Oma1 – Metalloendopeptidase OMA1, mitochondrial in Mus musculus [Q9D8H7]

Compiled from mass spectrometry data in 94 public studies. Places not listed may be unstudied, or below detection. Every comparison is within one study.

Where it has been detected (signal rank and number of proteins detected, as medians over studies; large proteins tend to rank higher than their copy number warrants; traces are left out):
cardiomyocytes — #1400 of 5800 (2 studies, 1100 to 1600)
skeletal muscle fibers — #1100 of 1800 (1 study)
small intestine epithelium — #1900 of 4900 (1 study)
soleus muscle — #2000 of 5000 (3 studies, 2000 to 2200)
muscle-tendon junction — #1700 of 3400 (1 study)
heart left ventricle — #2100 of 5100 (2 studies, 1500 to 2700)
large intestine — #2600 of 7300 (1 study)
heart — #2100 of 4700 (20 studies, middle half 1900 to 2400)
quadriceps muscle — #2100 of 4200 (2 studies, 770 to 3500)
right ventricle — #2300 of 5000 (2 studies, 2200 to 2400)
skeletal muscle — #2100 of 3800 (5 studies, 1600 to 2900)
kidney tubules — #2600 of 6100 (2 studies, 2300 to 3000)
colon epithelial cells — #2900 of 6800 (3 studies, 2400 to 4400)
left ventricle — #2500 of 4900 (3 studies, 2100 to 2700)
diaphragm — #2700 of 6100 (1 study)
hepatocytes — #3000 of 7100 (2 studies, 2900 to 3200)
colon epithelium (Mus musculus with Citrobacter rodentium) — #2900 of 6300 (1 study)
right atrium — #2800 of 5500 (1 study)
left atrium — #2800 of 5500 (1 study)
gonadal adipose tissue — #3000 of 6400 (1 study)
brown adipose tissue — #3000 of 6100 (3 studies, 2300 to 3900)
subcutaneous white adipose tissue — #3300 of 6100 (1 study)
bone marrow inflammatory monocytes — #3500 of 6700 (1 study)
lung — #4200 of 9100 (3 studies, 3900 to 4800)
stomach — #3900 of 7400 (2 studies, 2500 to 5300)
intestinal epithelial cells — #3900 of 7300 (1 study)
colon — #4300 of 8800 (3 studies, 3800 to 4600)
liver — #3900 of 7000 (18 studies, middle half 3600 to 4100)
B cells — #4300 of 7500 (1 study)
small intestine — #3800 of 6000 (2 studies, 3300 to 4300)
kidney — #4200 of 7000 (6 studies, 2300 to 4900)
visceral adipose tissue — #4900 of 8700 (1 study)
proximal colon — #4100 of 5900 (1 study)
pancreas — #4700 of 7900 (1 study)
cortical astrocytes — #4300 of 6500 (1 study)
ML-1 cells — #4500 of 7000 (1 study)
epididymal white adipose tissue — #4400 of 6700 (2 studies, 3800 to 5000)
N9 microglia — #4300 of 6300 (1 study)
brain — #5300 of 9000 (2 studies, 4700 to 6000)
BV-2 cells — #5100 of 8100 (1 study)
IMG microglial cells — #5100 of 8300 (1 study)
subcutaneous adipose tissue — #5400 of 8700 (1 study)
brain endothelial cells — #5000 of 7200 (1 study)
spinal cord macrophages — #5800 of 8400 (1 study)
hepatoma cells — #5900 of 8600 (1 study)

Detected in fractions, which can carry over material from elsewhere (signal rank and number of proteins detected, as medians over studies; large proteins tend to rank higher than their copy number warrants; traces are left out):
heart, mitochondria — #730 of 3000 (1 study)
brown adipose tissue, mitochondria — #1200 of 4300 (1 study)
heart, membranes — #1400 of 4900 (1 study)

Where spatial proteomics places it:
mitochondrion — liver

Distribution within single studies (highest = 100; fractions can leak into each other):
kidney 100, liver 86, brain 49
heart 100, kidney 45, stomach 41, large intestine 38, down to bone marrow 13

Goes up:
primary B cells from mouse lymph nodes, activated in culture | LPS + IL-4 stimulation vs naive | 5.4× (n=3)
membrane fraction of bone marrow cells from INR leukemic mice co-cultured with bone marrow endothelial cells | Compound 27 Elovl1 inhibitor (7 days) vs vehicle | 1.7× (n=3)
primary CD4+ T cells from mice transduced with an empty vector | CD3/CD28 activation for 48 h vs non-stimulated, empty vector | 1.8× (n=4)
mouse EPP2 pancreatic cancer cells with doxycycline-induced Cas9 | 50 nM rapamycin (40 h) vs DMSO in Ctu1 knockout cells | 1.6× (n=5)
kidney of C57BL/6J mice | 4 weeks vs 1 week of age | 1.7× (n=10)
liver tissue of adult male C57BL/6N mice on a chow diet | IMT vs vehicle, both on a chow diet | 2× (n=3)
liver tissue of adult male C57BL/6N mice on a high-fat diet | IMT vs vehicle, both on a high-fat diet | 1.5× (n=3)
ultrapure mitochondria isolated from liver of adult male C57BL/6N mice on a chow diet | IMT vs vehicle, both on a chow diet | 2× (n=3)
ultrapure mitochondria isolated from liver of adult male C57BL/6N mice on a high-fat diet | IMT vs vehicle, both on a high-fat diet | 1.7× (n=3)
pancreatic islets of female mice | beta-cell Vps41 knockout vs floxed control | 2.2× (n=3)
subcutaneous white adipose tissue of male C57BL/6J mice | cold (5 °C) vs thermoneutral (30 °C), 3 weeks | 1.5× (n=5)

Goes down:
splenic CD23+ B cells from mice, purified and stimulated in vitro | TLR9 ligand added vs none, in wild-type B cells stimulated with anti-IgM and anti-CD40 | 2× (n=4)
splenic CD23+ B cells from mice, purified and stimulated in vitro | TLR9 ligand added vs none, in Rock1 knockout B cells stimulated with anti-IgM and anti-CD40 | 2.1× (n=4)
B cells purified from lymph nodes of adult C57BL/6 mice | anti-CD40 (40 h) vs naive | 2.8× (n=3)
B cells purified from lymph nodes of adult C57BL/6 mice | anti-CD40 + IL-4 (40 h) vs naive | 2.6× (n=3)
B cells purified from lymph nodes of adult C57BL/6 mice | anti-IgM + IL-4 (40 h) vs naive | 2.6× (n=3)
gastrocnemius muscle of adult male mice | muscle-specific Taz knockout vs wild type, both on high-fat control diet | 1.5× (n=5)
heart tissue of mice | heterozygous Chchd10 mutant knock-in vs wild type | 2.1× (n=4)
immortalized adult-derived mouse microglial (IMG) cells | LPS (24 h) vs untreated, in wild type cells | 1.5× (n=3)
immortalized mouse macrophages (wild type) | LPS (6 h) vs untreated | 2.4× (n=3)
mouse macrophages in culture | Neisseria OMVs (50 µg/mL, 24 h) vs PBS | 2.1× (n=3)

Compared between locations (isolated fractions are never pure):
Mus musculus | kidney vs brain | 2× higher (n=2)
Mus musculus | liver vs brain | 1.8× higher (n=2)